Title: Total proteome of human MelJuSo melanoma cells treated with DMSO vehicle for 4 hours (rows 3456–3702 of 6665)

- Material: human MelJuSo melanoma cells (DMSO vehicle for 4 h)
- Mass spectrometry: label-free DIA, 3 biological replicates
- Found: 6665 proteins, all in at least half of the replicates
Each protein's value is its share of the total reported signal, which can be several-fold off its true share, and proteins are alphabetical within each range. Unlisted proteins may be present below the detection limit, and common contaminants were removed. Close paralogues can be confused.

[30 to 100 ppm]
Gene,Description
ALG2,"Alpha-1,3/1,6-mannosyltransferase ALG2"
AURKAIP1,Small ribosomal subunit protein mS38
CYFIP2,Cytoplasmic FMR1-interacting protein 2
KIF20A,Kinesin-like protein KIF20A
OLFML2A,Olfactomedin-like protein 2A
PFKFB2/PFKFB3/PFKFB4,"6-phosphofructo-2-kinase/fructose-2,6-bisphosphatase 2"
PIP4K2B,Phosphatidylinositol 5-phosphate 4-kinase type-2 beta
YEATS2,YEATS domain-containing protein 2

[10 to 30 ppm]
Gene,Protein
ACBD6,Acyl-CoA-binding domain-containing protein 6
ACP2,Lysosomal acid phosphatase
AGPAT5,1-acyl-sn-glycerol-3-phosphate acyltransferase epsilon
AHNAK2,Protein AHNAK2
AKR1B10,Aldo-keto reductase family 1 member B10
ALAD,Delta-aminolevulinic acid dehydratase
ALG13,UDP-N-acetylglucosamine transferase subunit ALG13
ANAPC4,Anaphase-promoting complex subunit 4
ANKRD54,Ankyrin repeat domain-containing protein 54
ARFGAP1,ADP-ribosylation factor GTPase-activating protein 1
ASCC2,Activating signal cointegrator 1 complex subunit 2
ATG13,Autophagy-related protein 13
ATP13A1,Endoplasmic reticulum transmembrane helix translocase
ATP2B3,Plasma membrane calcium-transporting ATPase 3
ATP5IF1,"ATPase inhibitor, mitochondrial"
AURKB,Aurora kinase B
BCS1L,Mitochondrial chaperone BCS1
BICD2,Protein bicaudal D homolog 2
BMI1,Polycomb complex protein BMI-1
BRI3BP,BRI3-binding protein
BSDC1,BSD domain-containing protein 1
C19orf53,Leydig cell tumor 10 kDa protein homolog
C5orf22,UPF0489 protein C5orf22
C8orf82,UPF0598 protein C8orf82
CABLES1,CDK5 and ABL1 enzyme substrate 1
CACUL1,CDK2-associated and cullin domain-containing protein 1
CALCOCO2,Calcium-binding and coiled-coil domain-containing protein 2
CAMSAP2,Calmodulin-regulated spectrin-associated protein 2
CAVIN3,Caveolae-associated protein 3
CCN1,CCN family member 1
CD47,Leukocyte surface antigen CD47
CDCA3,Cell division cycle-associated protein 3
CENPF,Centromere protein F
CEP55,Centrosomal protein of 55 kDa
CHAF1B,Chromatin assembly factor 1 subunit B
CHMP7,Charged multivesicular body protein 7
CHST14,Carbohydrate sulfotransferase 14
CHUK,Inhibitor of nuclear factor kappa-B kinase subunit alpha
CLDND1,Claudin domain-containing protein 1
CLPTM1L,Lipid scramblase CLPTM1L
CMTR1,Cap-specific mRNA (nucleoside-2'-O-)-methyltransferase 1
CNOT10,CCR4-NOT transcription complex subunit 10
CNOT3,CCR4-NOT transcription complex subunit 3
CNRIP1,CB1 cannabinoid receptor-interacting protein 1
CPSF4,Cleavage and polyadenylation specificity factor subunit 4
CREB1/ATF1,Cyclic AMP-responsive element-binding protein 1
CUL4B,Cullin-4B
CUL5,Cullin-5
DDB2,DNA damage-binding protein 2
DDI2,Protein DDI1 homolog 2
DHX38,Pre-mRNA-splicing factor ATP-dependent RNA helicase PRP16
DLGAP5,Disks large-associated protein 5
DNAJC17,DnaJ homolog subfamily C member 17
DNTTIP1,Deoxynucleotidyltransferase terminal-interacting protein 1
DTX3L,E3 ubiquitin-protein ligase DTX3L
EEF2K,Eukaryotic elongation factor 2 kinase
EFHD2,EF-hand domain-containing protein D2
EI24,Etoposide-induced protein 2.4 homolog
EIPR1,EARP and GARP complex-interacting protein 1
EMC3,ER membrane protein complex subunit 3
EMC7,Endoplasmic reticulum membrane protein complex subunit 7
EPDR1,Mammalian ependymin-related protein 1
ERBB3,Receptor tyrosine-protein kinase erbB-3
ERI3,ERI1 exoribonuclease 3
EXTL2,Exostosin-like 2
FAM114A2,Protein FAM114A2
FAT1,Protocadherin Fat 1
FBXO9,F-box only protein 9
FGF2,Fibroblast growth factor 2
FLRT3,Leucine-rich repeat transmembrane protein FLRT3
FTSJ1,tRNA (cytidine(32)/guanosine(34)-2'-O)-methyltransferase
FYN,Tyrosine-protein kinase Fyn
GALNT1,Polypeptide N-acetylgalactosaminyltransferase 1
GCFC2,Intron Large complex component GCFC2
GCLC,Glutamate--cysteine ligase catalytic subunit
GEMIN8,Gem-associated protein 8
GIT2,ARF GTPase-activating protein GIT2
GLYR1,Cytokine-like nuclear factor N-PAC
GOLGA3,Golgin subfamily A member 3
GOLGA5,Golgin subfamily A member 5
GOSR1,Golgi SNAP receptor complex member 1
GPKOW,G-patch domain and KOW motifs-containing protein
GPX4,Phospholipid hydroperoxide glutathione peroxidase GPX4
GRK2,Beta-adrenergic receptor kinase 1
GSK3A,Glycogen synthase kinase-3 alpha
GSK3B,Glycogen synthase kinase-3 beta
GTF2A2,Transcription initiation factor IIA subunit 2
HAX1,HCLS1-associated protein X-1
HEATR6,HEAT repeat-containing protein 6
HJURP,Holliday junction recognition protein
HLA-DMA,"HLA class II histocompatibility antigen, DM alpha chain"
HMGN1,Non-histone chromosomal protein HMG-14
HPF1,Histone PARylation factor 1
HSPA12A,Heat shock 70 kDa protein 12A
IDH3G,"Isocitrate dehydrogenase [NAD] subunit gamma, mitochondrial"
INTS7,Integrator complex subunit 7
KATNA1/KATNAL1,Katanin p60 ATPase-containing subunit A1
KATNAL1,Katanin p60 ATPase-containing subunit A-like 1
KCTD5,BTB/POZ domain-containing protein KCTD5
KIAA2013,Uncharacterized protein KIAA2013
KIF13B,Kinesin-like protein KIF13B
KIRREL1,Kin of IRRE-like protein 1
LAMTOR4,Ragulator complex protein LAMTOR4
LANCL2,LanC-like protein 2
LGALS8,Galectin-8
LNPEP,Leucyl-cystinyl aminopeptidase
LPCAT1,Lysophosphatidylcholine acyltransferase 1
LPP,Lipoma-preferred partner
LTN1,E3 ubiquitin-protein ligase listerin
MAGED1,Melanoma-associated antigen D1
MAGT1,Dolichyl-diphosphooligosaccharide--protein glycosyltransferase subunit MAGT1
MAP3K20,Mitogen-activated protein kinase kinase kinase 20
MCAT,"Malonyl-CoA-acyl carrier protein transacylase, mitochondrial"
MEAK7,MTOR-associated protein MEAK7
MED30,Mediator of RNA polymerase II transcription subunit 30
MEF2A,Myocyte-specific enhancer factor 2A
MGAT2,"Alpha-1,6-mannosyl-glycoprotein 2-beta-N-acetylglucosaminyltransferase"
MGRN1,E3 ubiquitin-protein ligase MGRN1
MIEF1,Mitochondrial ribosome and complex I assembly factor AltMIEF1
MIOS,GATOR2 complex protein MIOS
MORC3,MORC family CW-type zinc finger protein 3
MOV10,Helicase MOV-10
MRPL20,Large ribosomal subunit protein bL20m
MRPL48,Large ribosomal subunit protein mL48
MRPL50,Large ribosomal subunit protein mL50
MRPL9,Large ribosomal subunit protein bL9m
MRPS10,Small ribosomal subunit protein uS10m
MRPS30,Large ribosomal subunit protein mL65
MSTO1,Protein misato homolog 1
MTA1,Metastasis-associated protein MTA1
MVD,Diphosphomevalonate decarboxylase
NAA40,N-alpha-acetyltransferase 40
NCK2/NCK1,Cytoplasmic protein NCK2
NCSTN,Nicastrin
NDUFB7,NADH dehydrogenase [ubiquinone] 1 beta subcomplex subunit 7
NFS1,Cysteine desulfurase
NOTCH1,Neurogenic locus notch homolog protein 1
NSD2,Histone-lysine N-methyltransferase NSD2
NUDT16L1,Tudor-interacting repair regulator protein
NUDT19,Acyl-coenzyme A diphosphatase NUDT19
OBSL1,Obscurin-like protein 1
OSTC,Oligosaccharyltransferase complex subunit OSTC
OSTM1,Osteopetrosis-associated transmembrane protein 1
OTUD4,OTU domain-containing protein 4
PACS1,Phosphofurin acidic cluster sorting protein 1
PALS1,Protein PALS1
PARG,Poly(ADP-ribose) glycohydrolase
PAXX,Protein PAXX
PDCD2,Programmed cell death protein 2
PDE6D,"Retinal rod rhodopsin-sensitive cGMP 3',5'-cyclic phosphodiesterase subunit delta"
PHAX,Phosphorylated adapter RNA export protein
PIP5K1A,Phosphatidylinositol 4-phosphate 5-kinase type-1 alpha
PLEKHG4,Puratrophin-1
PLK1,Serine/threonine-protein kinase PLK1
PLTP,Phospholipid transfer protein
POGLUT1,Protein O-glucosyltransferase 1
POLD3,DNA polymerase delta subunit 3
POLE,DNA polymerase epsilon catalytic subunit A
PPP1R9B,Neurabin-2
PRCC,Proline-rich protein PRCC
PSME4,Proteasome activator complex subunit 4
PTDSS1,Phosphatidylserine synthase 1
PTPN23,Tyrosine-protein phosphatase non-receptor type 23
PXMP4,Peroxisomal membrane protein 4
Q6ZSR9,Uncharacterized protein FLJ45252
QSER1,Glutamine and serine-rich protein 1
RAB23,Ras-related protein Rab-23
RAD51C,DNA repair protein RAD51 homolog 3
RAP2B,Ras-related protein Rap-2b
RBFOX2,RNA binding protein fox-1 homolog 2
RNASEH2B,Ribonuclease H2 subunit B
RPS6KB1,Ribosomal protein S6 kinase beta-1
RSBN1,Lysine-specific demethylase 9
SBF1,Myotubularin-related protein 5
SCAF1,"Splicing factor, arginine/serine-rich 19"
SCAF8,SR-related and CTD-associated factor 8
SEC61A1,Protein transport protein Sec61 subunit alpha isoform 1
SETD3,Actin-histidine N-methyltransferase
SFSWAP,"Splicing factor, suppressor of white-apricot homolog"
SHROOM2,Protein Shroom2
SLC39A10,Zinc transporter ZIP10
SLC44A1,Choline transporter-like protein 1
SLC4A7,Sodium bicarbonate cotransporter 3
SMAD1/SMAD5,Mothers against decapentaplegic homolog 1
SMAD4,Mothers against decapentaplegic homolog 4
SMAD5,Mothers against decapentaplegic homolog 5
SMPD4,Sphingomyelin phosphodiesterase 4
SP100/SP140L,Nuclear autoantigen Sp-100
SRBD1,S1 RNA-binding domain-containing protein 1
SRC,Proto-oncogene tyrosine-protein kinase Src
SREK1,Splicing regulatory glutamine/lysine-rich protein 1
SSU72,RNA polymerase II subunit A C-terminal domain phosphatase SSU72
STARD3NL,STARD3 N-terminal-like protein
STK39,STE20/SPS1-related proline-alanine-rich protein kinase
STRBP,Spermatid perinuclear RNA-binding protein
STX8,Syntaxin-8
SUGP2,SURP and G-patch domain-containing protein 2
SVIL,Supervillin
SYF2,Pre-mRNA-splicing factor SYF2
TAF5,Transcription initiation factor TFIID subunit 5
TATDN1,Deoxyribonuclease TATDN1
TBC1D16,TBC1 domain family member 16
TCF25,Ribosome quality control complex subunit TCF25
TDP1,Tyrosyl-DNA phosphodiesterase 1
TEX264,Testis-expressed protein 264
TFIP11,Tuftelin-interacting protein 11
TGOLN2,Trans-Golgi network integral membrane protein 2
TIMM22,Mitochondrial import inner membrane translocase subunit Tim22
TMED1,Transmembrane emp24 domain-containing protein 1
TOPBP1,DNA topoisomerase 2-binding protein 1
TOR1B,Torsin-1B
TPBG,Trophoblast glycoprotein
TRAF1,TNF receptor-associated factor 1
TRAPPC1,Trafficking protein particle complex subunit 1
TRIM11,E3 ubiquitin-protein ligase TRIM11
TRIO,Triple functional domain protein
TRUB1,Pseudouridylate synthase TRUB1
TSR3,18S rRNA aminocarboxypropyltransferase
UBE2D1/UBE2D4,Ubiquitin-conjugating enzyme E2 D1
UBE2G2,Ubiquitin-conjugating enzyme E2 G2
UBE3C,Ubiquitin-protein ligase E3C
UBE4A,Ubiquitin conjugation factor E4 A
URB2,Unhealthy ribosome biogenesis protein 2 homolog
USP22,Ubiquitin carboxyl-terminal hydrolase 22
USP32,Ubiquitin carboxyl-terminal hydrolase 32
USP42,Ubiquitin carboxyl-terminal hydrolase 42
VAMP7,Vesicle-associated membrane protein 7
VAPB,Vesicle-associated membrane protein-associated protein B/C
VPS28,Vacuolar protein sorting-associated protein 28 homolog
VPS45,Vacuolar protein sorting-associated protein 45
WASH3P/WASH2P,Putative WAS protein family homolog 3
WDR6,tRNA (34-2'-O)-methyltransferase regulator WDR6
WFS1,Wolframin
WNK1,Serine/threonine-protein kinase WNK1
XRCC3,DNA repair protein XRCC3
YARS2,"Tyrosine--tRNA ligase, mitochondrial"
YTHDF1,YTH domain-containing family protein 1
ZC3HAV1L,Zinc finger CCCH-type antiviral protein 1-like
ZFPL1,Zinc finger protein-like 1